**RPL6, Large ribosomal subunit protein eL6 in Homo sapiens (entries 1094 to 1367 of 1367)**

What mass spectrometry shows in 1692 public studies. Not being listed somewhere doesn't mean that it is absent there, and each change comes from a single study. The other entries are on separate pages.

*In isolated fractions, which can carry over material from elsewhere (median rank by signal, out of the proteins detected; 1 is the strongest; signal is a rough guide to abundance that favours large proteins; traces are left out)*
* Jurkat cells, SMA-resistant membranes — #220 of 1500 (1 study)
* HaCaT cells, culture medium — #210 of 1300 (1 study)
* K562 cells, SMA-resistant membranes — #150 of 710 (1 study)
* frontal cortex, sarkosyl-insoluble fraction — #270 of 2100 (1 study)
* PC-3 cells, membranes — #400 of 4600 (1 study)
* IMR-90 cells, lysosomes — #210 of 1300 (1 study)
* L363 cells, cell surface — #330 of 3000 (1 study)
* COLO 205 cells, extracellular vesicles — #280 of 2100 (1 study)
* HD-MB03 cells, nucleus — #290 of 2200 (1 study)
* fibroblasts, nucleus (Homo sapiens with Murine respirovirus) — #510 of 6600 (1 study)
* pancreatic cancer cell lines, culture medium — #340 of 2900 (2 studies, 230 to 460)
* iPSC-derived astrocytes, extracellular vesicles — #380 of 3600 (1 study)
* NB-EBC1 cells, plasma membrane — #450 of 5000 (1 study)
* fibroblasts, nucleus — #520 of 6600 (1 study)
* MT-2 cells, extracellular vesicles (Homo sapiens with human T-lymphotropic virus 1) — #150 of 570 (1 study)
* BEL-1 cells, cell surface — #310 of 2300 (1 study)
* brain microvascular endothelial cells, extracellular vesicles (Homo sapiens with Escherichia coli) — #220 of 1200 (1 study)
* pancreatic stellate cells, culture medium — #300 of 2100 (1 study)
* T-47D cells, extracellular vesicles — #170 of 690 (1 study)
* HEK293T cells, polyG inclusions — #150 of 520 (1 study)
* lung, extracellular vesicles — #280 of 1800 (1 study)
* fetal cortex cerebroids, insoluble extracellular matrix fraction — #340 of 2500 (1 study)
* REH cells, nucleus — #250 of 1400 (1 study)
* virions (Human betaherpesvirus 5 with Homo sapiens) — #330 of 2300 (2 studies, 280 to 380)
* MCF7 cells, nucleus — #220 of 980 (1 study)
* K562 cells, NP-40-soluble fraction — #520 of 5400 (1 study)
* iPSC-derived cortical neurons, insoluble fraction — #400 of 3200 (1 study)
* pancreatic cancer cells, culture medium — #260 of 1300 (1 study)
* A3.01 cells, extracellular vesicles — #200 of 770 (1 study)
* retinal pigment epithelium, mitochondria-enriched fraction — #460 of 4100 (1 study)
* monocyte-derived macrophages, culture medium — #220 of 930 (1 study)
* pancreatic stellate cells, cell surface — #300 of 1800 (1 study)
* HCT116 cells, cytoplasm — #400 of 3000 (2 studies, 120 to 680)
* SW480 cells, extracellular vesicles — #300 of 1600 (2 studies, 260 to 330)
* Jurkat cells, nucleus — #320 of 1900 (1 study)
* colorectal cancer organoids, culture medium — #450 of 3700 (1 study)
* brain microvascular endothelial cells, extracellular vesicles — #350 of 2200 (2 studies, 160 to 540)
* CD4+ T cells, extracellular vesicles — #240 of 1000 (1 study)
* Expi293F cells, extracellular vesicles — #400 of 2900 (1 study)
* angular gyrus, Sarkosyl-soluble fraction — #480 of 4000 (1 study)
* T24 cells, extracellular matrix — #220 of 880 (1 study)
* MEG-01 cells, secretome — #370 of 2300 (1 study)
* trophectoderm stem cells, extracellular vesicles — #360 of 2300 (1 study)
* BV-173 cells, cell surface — #380 of 2500 (1 study)
* ARH-77 cells, cell surface — #380 of 2500 (1 study)
* placenta, extracellular matrix — #250 of 1100 (1 study)
* substantia nigra pars compacta, neuromelanin granules — #260 of 1200 (1 study)
* bronchial epithelial cells, mucus — #480 of 4000 (1 study)
* ascites, extracellular vesicles — #380 of 2400 (2 studies, 300 to 450)
* circulating angiogenic cells, culture medium — #260 of 1100 (1 study)
* skin, soluble ECM extract — #210 of 700 (1 study)
* umbilical vein endothelial cells, mitochondria (Homo sapiens with Acinetobacter baumannii) — #400 of 2600 (1 study)
* HEK293 cells, culture medium — #410 of 2500 (1 study)
* HEK293T cells, lysosomes — #420 of 2700 (1 study)
* HEK293T cells, mitochondria — #430 of 2800 (3 studies, 340 to 720)
* gastric mucus, mucus — #250 of 970 (1 study)
* HAP1 cells, nucleus — #410 of 2400 (1 study)
* regulatory T cells, extracellular vesicles — #240 of 840 (1 study)
* KOPN-8 cells, cell surface — #380 of 2100 (1 study)
* naive pluripotent stem cells, chromatin — #630 of 5600 (1 study)
* skin, amyloid fibril extract — #360 of 1900 (1 study)
* nasal epithelial cells, mucus — #530 of 4000 (1 study)
* SW480 cells, culture medium — #610 of 5100 (1 study)
* cerebral cortex, microvessels — #660 of 6100 (1 study)
* A549 cells, late endosomes (Homo sapiens with Influenza A virus) — #750 of 7200 (1 study)
* Caco-2 cells, culture medium — #390 of 2000 (1 study)
* fetal cortex cerebroids, cellular CHAPS-soluble fraction — #460 of 2700 (1 study)
* RPMI 8226 cells, cell surface — #480 of 2900 (2 studies, 420 to 550)
* K562 cells, mitochondria — #510 of 3100 (1 study)
* LoVo cells, extracellular vesicles — #420 of 2000 (1 study)
* lung adenocarcinoma cell lines, membranes — #440 of 2200 (1 study)
* HCT116 cells, extracellular vesicles — #410 of 1800 (1 study)
* SHEP21N cells, membranes — #540 of 3200 (1 study)
* liver, RIPA-soluble fraction — #460 of 2200 (1 study)
* fibroblasts, mitochondria — #470 of 2300 (1 study)
* LNCaP cells, extracellular vesicles — #620 of 3800 (1 study)
* MCF10A cells, extracellular vesicles — #460 of 2100 (1 study)
* HUVEC, extracellular matrix deposit — #430 of 1700 (1 study)
* skin, cellular extract — #440 of 1500 (1 study)
* fibroblasts, cytosol — #910 of 6100 (1 study)
* bronchoalveolar lavage fluid, depleted of abundant proteins — #480 of 1700 (1 study)
* PANC-1 cells, extracellular vesicles — #600 of 2500 (1 study)
* SUP-B15 cells, cell surface — #580 of 2300 (1 study)
* K562 cells, lysosomes — #730 of 3700 (1 study)
* RS4;11 cells, cell surface — #620 of 2600 (1 study)
* MIA PaCa-2 cells, culture medium — #600 of 2500 (1 study)
* SEM cells, cell surface — #590 of 2400 (1 study)
* K562 cells, lysosomal insoluble fraction — #730 of 3600 (1 study)
* HT-29 cells, extracellular vesicles — #590 of 2300 (1 study)
* 3D bone model, culture medium — #590 of 2300 (1 study)
* fibroblasts, cytosol (Homo sapiens with Murine respirovirus) — #960 of 5900 (1 study)
* EBV B lymphoblastoid cells, cell surface — #680 of 2700 (1 study)
* P493-6 cells, membranes — #680 of 2700 (1 study)
* iPSC-derived astrocytes, culture medium — #730 of 3100 (1 study)
* pancreatic ductal adenocarcinoma cells, secretome — #780 of 3100 (1 study)
* spinal cord, synaptoneurosomes — #1100 of 5500 (1 study)
* ASC52telo cells, extracellular vesicles — #1000 of 3700 (1 study)
* cerebral cortex, synaptoneurosomes — #1300 of 5400 (1 study)
* HBEC34-KT cells, culture medium — #1200 of 5000 (1 study)
* brain white matter, myelin — #1200 of 4600 (1 study)

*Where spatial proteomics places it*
* ribosome — Flp-In 293 cells, U2OS cells, SGBS adipocytes, THP-1 cells, iNeurons, CFBE41o- cells

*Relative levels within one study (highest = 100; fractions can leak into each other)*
* thyroid cancer cells 100, pleura cancer cell lines 83, kidney cancer cell lines 79, biliary tract cancer cell lines 78, down to autonomic ganglia cancer cell lines 32
* BEL-1 cells cell surface 100, KOPN-8 cells cell surface 79, BV-173 cells cell surface 58, SUP-B15 cells cell surface 53, down to EBV B lymphoblastoid cells cell surface 27
* medial ganglionic eminence 100, cerebral cortex 98, lateral ganglionic eminence 77, striatum 70, down to spinal cord 43
* MKN cells 100, NUGC cells 59, HFE cells 21
* pelvis 100, vertebra 48, skull 43
* PANC-1 cells 100, HPAC cells 75, Panc 10.05 cells 56, MIA PaCa-2 cells 48, down to SW1990 cells 28
* pancreatic stellate cells 100, PANC-1 and stellate cell co-culture 22, PANC-1 cells 17
* pancreatic stellate cells 100, PANC-1 cells 30, PANC-1 and stellate cell co-culture 25
* fractions of DiFi cells: non-vesicular fraction 100, heavy extracellular vesicles 10
* fractions of HEK293T cells: microsomes 100, REEP5-positive ER membrane vesicles 20, whole 16
* fractions of HEK293T cells: microsomes 100, SEC61b-positive ER membrane vesicles 19, whole 11
* fractions of MDA-MB-231 cells: blebbisomes 100, small extracellular vesicles 63, large extracellular vesicles 54, motile vesicles 37

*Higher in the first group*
* PeS-9 (4 µM, 48 h) vs DMSO vehicle [human 22Rv1 prostate cancer cells]: 1.5-fold (n=3)
* EBV infection (2 days) vs uninfected [primary B cells isolated from human peripheral blood and cultured]: 1.5-fold (n=3)
* EBV infection (4 days) vs uninfected [primary B cells isolated from human peripheral blood and cultured]: 1.6-fold (n=3)
* EBV infection (7 days) vs uninfected [primary B cells isolated from human peripheral blood and cultured]: 1.6-fold (n=3)
* EBV infection (14 days) vs uninfected [primary B cells isolated from human peripheral blood and cultured]: 1.5-fold (n=3)
* EBV infection (28 days) vs uninfected [primary B cells isolated from human peripheral blood and cultured]: 1.4-fold (n=3)
* 7 days storage vs immediate processing, citrate tube [large extracellular vesicles isolated from blood plasma of healthy adults]: 4.9-fold (n=3)
* adipogenic differentiation (14 days) vs undifferentiated [human bone marrow-derived mesenchymal stromal cells expanded in culture]: 1.6-fold (n=5)
* bone marrow (immature) reticulocytes vs circulating reticulocytes [human bone marrow reticulocytes vs human circulating reticulocytes isolated from peripheral blood]: 30-fold (n=4)
* 96 h after BCR stimulation vs before stimulation [primary chronic lymphocytic leukemia B cells from peripheral blood of patients, cultured ex vivo]: quantified only in 96 h (n=6)
* MG132 vs DMSO in cysteine-free medium [human HEK293T cells]: 2.2-fold (n=4)
* HNF4A DNA-binding domain deletion vs wild type, at day 16 [immature hepatocytes (day 16 of differentiation) derived from human embryonic stem cells]: 1.5-fold (n=4)
* 25 µM mitragynine (24 h) vs DMSO vehicle [human HT-29 colorectal adenocarcinoma cells]: 1.6-fold (n=5)
* 50 µM mitragynine (24 h) vs DMSO vehicle [human HT-29 colorectal adenocarcinoma cells]: 1.9-fold (n=5)
* JC polyomavirus infection (day 14) vs mock infection [small extracellular vesicles from the supernatant of human iPSC-derived astrocytes]: 1.9-fold (n=4)
* JC polyomavirus infection (day 21) vs mock infection [small extracellular vesicles from the supernatant of human iPSC-derived astrocytes]: 2.6-fold (n=4)
* JC polyomavirus infection (day 28) vs mock infection [small extracellular vesicles from the supernatant of human iPSC-derived astrocytes]: 2.4-fold (n=4)
* 1000 nM PTN vs untreated [human iPSC-derived microglia-like cells]: 1.6-fold (n=4)
* diabetic kidney disease vs non-diseased kidney [formalin-fixed paraffin-embedded kidney explant tissue from humans]: 1.6-fold (n=5)
* severe alcohol-related hepatitis vs healthy liver [RIPA-insoluble protein fraction of human liver tissue]: 1.7-fold (n=11)
* severe alcohol-related hepatitis vs alcohol-related cirrhosis [RIPA-insoluble protein fraction of human liver tissue]: 2-fold (n=11)
* MALAT1 knockdown vs negative control [human LM3 hepatocellular carcinoma cells]: 1.5-fold (n=3)
* classical Hodgkin lymphoma cells vs small lymphocytic lymphoma cells [laser-microdissected cells from FFPE lymph node tissue of a patient with composite lymphoma]: 2.2-fold (n=4, technical repeats)
* Plasmax vs DMEM culture medium [human MDA-MB-231BR breast cancer cells]: quantified only in Plasmax (n=3)
* SHP099 vs DMSO [conditioned medium of human pancreatic stellate cells]: 1.5-fold (n=3)
* 48 h after enzymatic dissociation vs undissociated monolayer [human induced pluripotent stem cell-derived retinal pigment epithelium monolayers]: 1.5-fold (n=3)
* psoriatic lesional skin vs healthy skin [skin biopsies of human volunteers and psoriasis patients]: 1.5-fold (n=5)
* lesional vs normally looking skin of psoriasis patients [skin biopsies of human volunteers and psoriasis patients]: 1.7-fold (n=5)
* primary ciliary dyskinesia vs cystic fibrosis before therapy [sputum of adults and adolescents]: 1.9-fold (n=29)
* reconditioning with whole blood vs decellularized [tissue-engineered human veins]: 1.5-fold (n=15)

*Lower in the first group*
* HIV-1 and SARS-CoV-2 co-infection vs mock [primary human brain astrocytes cultured from healthy cortical tissue]: 1.3-fold (n=3)
* 24 h after induction vs uninduced, both DMSO vehicle [chromatin fraction of human BLaER1 cells]: 1.8-fold (n=3)
* prototypic OROV BeAn infection vs mock [brain organoids derived from human induced pluripotent stem cells]: 3.1-fold (n=3)
* novel reassortant OROV infection vs mock [brain organoids derived from human induced pluripotent stem cells]: 2.4-fold (n=3)
* TWS119 (7 µmol/L) vs DMSO [chronically stimulated human primary CD8+ T cells expanded in culture]: 5.1-fold (n=3)
* day 25 vs day 0 of differentiation [human cerebral organoids derived from stem cells]: 1.4-fold (n=4)
* day 43 vs day 0 of differentiation [human cerebral organoids derived from stem cells]: 1.5-fold (n=4)
* day 70 vs day 0 of differentiation [human cerebral organoids derived from stem cells]: 1.8-fold (n=4)
* day 120 vs day 0 of differentiation [human cerebral organoids derived from stem cells]: 1.9-fold (n=4)
* cortical organoids (IDMA medium) vs undifferentiated iPSCs [10-week cortical organoids differentiated from human induced pluripotent stem cells vs human induced pluripotent stem cells (UCLiOO017-A-1 line)]: 3.2-fold (n=3)
* cortical organoids (BrainPhys medium) vs undifferentiated iPSCs [10-week cortical organoids differentiated from human induced pluripotent stem cells vs human induced pluripotent stem cells (UCLiOO017-A-1 line)]: 5.6-fold (n=3)
* FBL knockdown vs scrambled control, 96 h [cultured human cells]: 1.5-fold (n=3)
* 14 days of differentiation (PBS) vs undifferentiated [human neural stem cells differentiated in culture for 14 days vs human neural stem cells in culture]: 2-fold (n=3)
* 30 days of differentiation vs undifferentiated stem cells [human neocortex-derived neuroepithelial stem cell cultures]: 1.8-fold (n=3)
* 60 days of differentiation vs undifferentiated stem cells [human neocortex-derived neuroepithelial stem cell cultures]: 2.6-fold (n=3)
* 90 days of differentiation vs undifferentiated stem cells [human neocortex-derived neuroepithelial stem cell cultures]: 2.6-fold (n=3)
* 120 days of differentiation vs undifferentiated stem cells [human neocortex-derived neuroepithelial stem cell cultures]: 1.7-fold (n=2)
* 3D bioreactor vs 2D plate culture, supermeres [conditioned medium of human DiFi colorectal cancer cells]: quantified only in Supermere 2D (n=3)
* embryoid body differentiation vs undifferentiated stem cells [embryoid bodies differentiated from human H9 embryonic stem cells vs human H9 embryonic stem cells]: 1.3-fold (n=3)
* embryoid body differentiation vs undifferentiated stem cells [embryoid bodies differentiated from human HS980 embryonic stem cells vs human HS980 embryonic stem cells]: 1.3-fold (n=3)
* neoplastic parenchyma vs histologically healthy acinar parenchyma [microdissected parenchymal regions of pancreas from pancreatic ductal adenocarcinoma patients]: 3.4-fold (n=9)
* 10 uM niclosamide vs DMSO [human foreskin fibroblasts (HFF)]: 2.4-fold (n=3, technical repeats)
* UVA irradiation (24 h) vs unirradiated [human HaCaT keratinocyte cell line]: 1.5-fold (n=5)
* heat shock vs control [crude chromatin fraction of human HEK293 cells]: 1.6-fold (n=3)
* chronic heat stress 39 °C for 4 days vs 37 °C, Hsp90α knockout [human HEK293T cells]: 1.5-fold (n=3)
* LYSET knockout vs wild type [lysosomes purified from human HEK293T cells]: 2-fold (n=3)
* day 12 of hepatogenic differentiation vs day 0 undifferentiated [human induced pluripotent stem cells undergoing hepatogenic differentiation]: 1.8-fold (n=4)
* day 12 of HC3X differentiation vs day 0 undifferentiated [human induced pluripotent stem cells undergoing hepatogenic differentiation]: 2.1-fold (n=4)
* day 20 of HC3X differentiation vs day 0 undifferentiated [human induced pluripotent stem cells undergoing hepatogenic differentiation]: 2.2-fold (n=4)
* ionizing radiation-induced senescence vs proliferating cells [human hTERT RPE-1 retinal pigment epithelial cells]: 1.6-fold (n=4)
* SARS-CoV infection (24 h) vs mock [human Huh7 hepatoma cells]: 2.1-fold (n=3)
* SARS-CoV infection (48 h) vs mock [human Huh7 hepatoma cells]: 2-fold (n=3)
* day 7 vs day 0 of differentiation [human imBMEP-A immortalized bone marrow erythroid progenitor cells]: 1.8-fold (n=8)
* day 1 vs day 0 of neuronal differentiation [H9 human embryonic stem cells differentiating into induced neurons by NGN2 induction]: 1.3-fold (n=2)
* day 2 vs day 0 of neuronal differentiation [H9 human embryonic stem cells differentiating into induced neurons by NGN2 induction]: 1.7-fold (n=2)
* day 4 vs day 0 of neuronal differentiation [H9 human embryonic stem cells differentiating into induced neurons by NGN2 induction]: 2.1-fold (n=2)
* day 6 vs day 0 of neuronal differentiation [H9 human embryonic stem cells differentiating into induced neurons by NGN2 induction]: 2.4-fold (n=2); this study has 3 more such comparisons
* 9 days of differentiation vs undifferentiated iPSCs [human iPSC-derived NGN2-induced glial-free excitatory neurons (igNeurons) differentiated from iPSCs]: 5.6-fold (n=3)
* day 40 neurons vs undifferentiated iPSCs [human iPSC-derived NGN2-induced glial-free excitatory neurons (igNeurons) differentiated from iPSCs]: 5.9-fold (n=3)
* day 7 of neuronal induction vs undifferentiated iPSCs [human iPSC-derived cells carrying doxycycline-inducible NGN2, cultured feeder-free]: 1.9-fold (n=3)
* day 14 of neuronal induction vs undifferentiated iPSCs [human iPSC-derived cells carrying doxycycline-inducible NGN2, cultured feeder-free]: 2-fold (n=3)
* day 60 vs day 5 of maturation, wild type [human iPSC-derived cardiomyocytes]: 2.2-fold (n=3)
* day 17 of differentiation vs day 0 [human induced pluripotent stem cells differentiated into keratinocytes in culture]: 1.8-fold (n=5)
* day 7 of neuronal differentiation vs undifferentiated iPSCs [human KOLF2.1J iPSCs differentiated into neurons in culture]: 2.3-fold (n=5)
* day 10 of neuronal differentiation vs undifferentiated iPSCs [human KOLF2.1J iPSCs differentiated into neurons in culture]: 2.6-fold (n=5)
* day 14 of neuronal differentiation vs undifferentiated iPSCs [human KOLF2.1J iPSCs differentiated into neurons in culture]: 2.8-fold (n=5)
* day 21 of neuronal differentiation vs undifferentiated iPSCs [human KOLF2.1J iPSCs differentiated into neurons in culture]: 2.4-fold (n=5)
* day 28 of neuronal differentiation vs undifferentiated iPSCs [human KOLF2.1J iPSCs differentiated into neurons in culture]: 3-fold (n=5)
* day 7 of differentiation vs day 0 iPSCs [human Ff-I01 iPSCs differentiated into hepatocyte-like cells in 2D culture]: 2.4-fold (n=3)
* day 9 of differentiation vs day 0 iPSCs [human Ff-I01 iPSCs differentiated into hepatocyte-like cells in 2D culture]: 1.8-fold (n=3)
* day 11 of differentiation vs day 0 iPSCs [human Ff-I01 iPSCs differentiated into hepatocyte-like cells in 2D culture]: 1.4-fold (n=3)
* day 13 of differentiation vs day 0 iPSCs [human Ff-I01 iPSCs differentiated into hepatocyte-like cells in 2D culture]: 1.5-fold (n=3)
* apical-out suspension culture vs Matrigel culture, both in differentiation medium for 6 days [human jejunal enteroids derived from adult stem cells]: 2.4-fold (n=4)
* differentiation day 1 (24 h) vs proliferating myoblasts (day -1) [immortalized human KM155C25 skeletal muscle satellite cells]: 1.4-fold (n=3)
* differentiation day 2 (48 h) vs proliferating myoblasts (day -1) [immortalized human KM155C25 skeletal muscle satellite cells]: 1.4-fold (n=3)
* differentiation day 3 (72 h) vs proliferating myoblasts (day -1) [immortalized human KM155C25 skeletal muscle satellite cells]: 1.6-fold (n=3)
* differentiation day 4 (96 h) vs proliferating myoblasts (day -1) [immortalized human KM155C25 skeletal muscle satellite cells]: 1.6-fold (n=3)
* day 15 of differentiation vs day 0, wild type [human LUHMES cells differentiated towards neurons in culture]: 2.1-fold (n=3)
* palbociclib (7 days) vs DMSO, in serum-containing medium [human MDA-MB-231 breast cancer cells]: 1.6-fold (n=2)
* palbociclib (7 days) vs DMSO [serum-free culture medium of human MDA-MB-231 breast cancer cells]: 1.6-fold (n=3)
* MDA-MB-231 triple-negative breast cancer cells vs non-tumorigenic MCF-10A cells [human MDA-MB-231 breast cancer cells vs human MCF-10A breast epithelial cells]: 1.6-fold (n=9)
* 100 nM crenolanib vs DMSO control [extracellular vesicles secreted by human MOLM-14 acute myeloid leukemia cells]: 2.1-fold (n=3)
* 10 nM crenolanib plus 50 nM HPI-1 vs DMSO control [extracellular vesicles secreted by human MOLM-14 acute myeloid leukemia cells]: 2-fold (n=3)
* differentiation time point 10 vs time point 1 [human iPSC-derived patterned motor neurons]: 4.3-fold (n=2)
* TGFb1 (20 ng/ml, 5 h) vs untreated, both with control siRNA [conditioned medium of immortalized Duchenne muscular dystrophy human myotubes]: 2.5-fold (n=3)
* day 21 neural stem cells vs day 0 iPSCs [3D neural stem cell spheroids derived from human SBAD2 iPSCs by neural induction vs human SBAD2 induced pluripotent stem cells]: 3.1-fold (n=5)
* MEK inhibitor (72 h) vs DMSO [human high-grade serous ovarian cancer cells]: 1.5-fold (n=3)
* acinar cell carcinoma vs normal [formalin-fixed paraffin-embedded pancreas tissue from people]: 2.2-fold (n=9)
* pancreatoblastoma vs normal [formalin-fixed paraffin-embedded pancreas tissue from people]: 2.1-fold (n=9)
* pancreatic ductal adenocarcinoma vs normal [formalin-fixed paraffin-embedded pancreas tissue from people]: 3.5-fold (n=9)
* 5 uM brequinar (24 h) vs DMSO [human PaTu-8902 pancreatic cancer cells]: 1.5-fold (n=3)
* 500 nM brequinar (7 days) vs DMSO [human PaTu-8902 pancreatic cancer cells]: 1.9-fold (n=3)
* 5 uM brequinar (7 days) vs DMSO [human PaTu-8902 pancreatic cancer cells]: 2.7-fold (n=3)
* 5 uM brequinar (24 h) vs DMSO [human PaTu-8988T pancreatic cancer cells]: 1.5-fold (n=3)
* day 8 vs day 0 of neuronal induction, 2D culture [human ReNcell neural stem cells differentiated into neurons]: 1.3-fold (n=2)
* day 18 vs day 0 of neuronal induction, 2D culture [human ReNcell neural stem cells differentiated into neurons]: 1.4-fold (n=2)
* 6 h recovery vs no recovery after 1.75 mM formaldehyde, wild type [DNA-cross-linked proteins purified (PxP) from human RPE1 cells]: 2.4-fold (n=3)
* 6 h recovery vs no recovery after 1.75 mM formaldehyde, CSB knockout [DNA-cross-linked proteins purified (PxP) from human RPE1 cells]: 3.2-fold (n=3)
* differentiated vs undifferentiated, wild type [human SH-SY5Y neuroblastoma cells]: 1.6-fold (n=3)
* retinoic acid in 10% FBS for 6 days vs undifferentiated [human SH-SY5Y neuroblastoma cells]: 1.6-fold (n=3)
* retinoic acid then retinoic acid plus TPA in 10% FBS for 6 days vs undifferentiated [human SH-SY5Y neuroblastoma cells]: 1.8-fold (n=3)
* retinoic acid then retinoic acid plus TPA in 3% FBS for 6 days vs undifferentiated [human SH-SY5Y neuroblastoma cells]: 1.7-fold (n=3)
* oxaliplatin vs untreated, both with scramble siRNA [human SW620 colorectal cancer cells]: 3.1-fold (n=3)
* oxaliplatin vs untreated, both with OGT knockdown [human SW620 colorectal cancer cells]: 3.1-fold (n=3)
* TNF plus cycloheximide (24 h) vs before treatment [culture supernatant of human THP-1 cells]: 2.7-fold (n=4)
* DON vs untreated [human U1 promonocytic cells latently infected with HIV-1]: 1.4-fold (n=3)
* DON plus prostratin vs untreated [human U1 promonocytic cells latently infected with HIV-1]: 1.4-fold (n=3)
* TNF plus Smac mimetic plus IDN-6556 (3 h) vs untreated [culture supernatant of human U937 cells]: 1.9-fold (n=4)
* DON vs untreated [human U937 promonocytic cells]: 1.5-fold (n=3)
* DON plus prostratin vs untreated [human U937 promonocytic cells]: 1.5-fold (n=3)
* osteoblastic vs osteolytic prostate cancer bone metastasis [decalcified lumbar vertebral cancellous bone from human cadavers]: 1.8-fold (n=14)
* severe obesity vs non-obese controls [visceral abdominal adipose tissue of adults]: 1.7-fold (n=16)
* aging vs control [human WI-38 fibroblast cells]: 1.5-fold

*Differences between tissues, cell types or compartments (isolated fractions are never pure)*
* late vs early endosomes, infected without amphotericin B [Homo sapiens A549 cells]: 1.7-fold lower (n=3)
* adipocyte-fraction EVs vs stromal vascular fraction EVs [Homo sapiens extracellular vesicles]: 3-fold higher (n=11)
* primary adipocytes vs stromal vascular fraction [Homo sapiens]: 1.7-fold lower (n=7)
* density fraction 7 (mitochondria-enriched EVs) vs fraction 4 (endo-lysosomal-enriched EVs) [extracellular vesicles isolated by density gradient from postmortem brain tissue of individuals with Alzheimer's disease]: 2-fold higher (n=8)
* density fraction 8 vs fraction 1 [extracellular vesicles isolated by density gradient from postmortem brain tissue of individuals with Alzheimer's disease]: 3-fold higher (n=5)
* P1 subpopulation vs unfractionated bulk sEVs [Homo sapiens cardiac progenitor cells extracellular vesicles]: 2.8-fold lower (n=4)
* P1 vs P2 subpopulation [small extracellular vesicles from human cardiac progenitor cell cultures, SEC-separated]: 1.8-fold lower (n=4)
* nucleus vs cytosol, resting cells [Homo sapiens CD4+ T cells]: 1.7-fold lower (n=3)
* membrane/organelle fraction vs cytosol, resting cells [Homo sapiens CD4+ T cells]: 1.6-fold lower (n=3)
* nucleus vs cytoplasm in mock-infected cells [Homo sapiens cultured cells]: 1.6-fold higher (n=4)
* exomeres vs extracellular vesicle pellet, 2D culture [conditioned medium of human DiFi colorectal cancer cells]: 3.9-fold lower (n=3)
* supermeres vs extracellular vesicle pellet, 2D culture [conditioned medium of human DiFi colorectal cancer cells]: 3.5-fold lower (n=3)
* exomeres vs extracellular vesicle pellet, 3D culture [conditioned medium of human DiFi colorectal cancer cells]: quantified only in EV pellet 3D (n=3)
* supermeres vs extracellular vesicle pellet, 3D culture [conditioned medium of human DiFi colorectal cancer cells]: quantified only in EV pellet 3D (n=3)
* non-vesicular fraction vs small EVs [conditioned medium of human DiFi colorectal cancer cells grown in a 3D hollow-fiber bioreactor]: 53-fold higher (n=4)
* fibroblastic foci vs IPF alveoli [laser-capture microdissected formalin-fixed lung tissue from humans]: 1.7-fold higher (n=12)
* plasma membrane vs crude membrane in hCMEC/D3 cells [Homo sapiens hCMEC/D3 cells]: 1.5-fold lower (n=3)
* microsomes vs cell lysate [human HEK293T cells expressing cleavable epitope-tagged REEP5]: 5.9-fold higher (n=3)
* microsomes vs cell lysate [human HEK293T cells expressing cleavable epitope-tagged SEC61b]: 8.8-fold higher (n=3)
* KURAMOCHI vs NIHOVCAR3 cells [Homo sapiens]: 1.5-fold lower (n=6)
* low-density vs normal-density neutrophils, both from G-CSF-treated donors [Homo sapiens]: 2.4-fold higher (n=6)
* MoVes vs small EVs [extracellular vesicles from human MDA-MB-231 breast cancer cells]: 1.7-fold lower (n=3)
* nucleus vs whole cell input [human neural stem cells]: 1.7-fold lower (n=4)
* islets vs exocrine tissue, non-pregnant [Homo sapiens]: 2.2-fold lower (n=6)
* stroma vs tumor epithelium [Homo sapiens]: 1.8-fold lower (n=15)
* PC3 vs 22RV1 cells, both vehicle controls in full medium [Homo sapiens]: 2.6-fold higher (n=2)
* large EVs vs small EVs, both from non-demented controls [Homo sapiens prefrontal cortex]: 36-fold lower (n=3, technical repeats)
* skull vs pelvis [Homo sapiens]: 2.1-fold lower (n=15)
* spinal cord vs cerebral cortex [formalin-fixed paraffin-embedded mid-gestation human fetal brain tissue (14-16 gestational weeks)]: 2.4-fold lower (n=6)
* small extracellular vesicles vs cell lysate [human SW480 colorectal cancer cells]: 2.6-fold lower (n=3)
* large extracellular vesicles vs cell lysate [human SW480 colorectal cancer cells]: 2.5-fold lower (n=3)
* small membrane-bound remnants vs cell lysate [human SW480 colorectal cancer cells]: 1.7-fold higher (n=3)
* small extracellular vesicles vs cell lysate [human SW620 colorectal cancer cells]: 20-fold lower (n=3)
* large extracellular vesicles vs cell lysate [human SW620 colorectal cancer cells]: 4.7-fold lower (n=3)
* fibroblast-like synoviocytes vs mesenchymal stromal cells [Homo sapiens]: 1.5-fold lower (n=5)
* extracellular vesicles vs whole cell lysate [Homo sapiens trophectoderm stem cells]: 1.6-fold higher (n=6)

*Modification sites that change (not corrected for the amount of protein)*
* K94 ubiquitylation (GlyGly on lysine) (Q02878): atrial fibrillation vs sinus rhythm [left atrial appendage tissue of patients undergoing cardiac valve surgery]: 1.6-fold lower (n=3)
* T235 phosphorylation (Q02878): vvDD-IL2 vaccinia virus infection vs mock [human PANC-1 pancreatic carcinoma cells]: 1.6-fold higher (n=4)